== acoB (Acetoin dehydrogenase, beta subunit), Pseudomonas putida ==

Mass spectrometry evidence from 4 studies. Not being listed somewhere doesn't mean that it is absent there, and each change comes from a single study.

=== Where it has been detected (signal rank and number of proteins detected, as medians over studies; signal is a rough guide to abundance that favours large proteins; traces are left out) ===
cultured cells; rank 1300 of 2100 (3 studies, 560 to 1900)

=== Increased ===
Pseudomonas putida KT2440 strain HGL0640 cultured in M9 glucose medium; isoprenol vs no isoprenol: 3.5× (n=3)

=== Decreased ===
Pseudomonas putida KT2440 wild-type cells carrying plasmid pTE518; 1 g/L isoprenol vs glucose: 6.9× (n=2)
Pseudomonas putida KT2440 cells; 0.5 uM PQQ vs DMSO, start-phase culture: 6× (n=4)
Pseudomonas putida KT2440 cells; 50 uM PQQ vs DMSO, start-phase culture: 8.6× (n=4)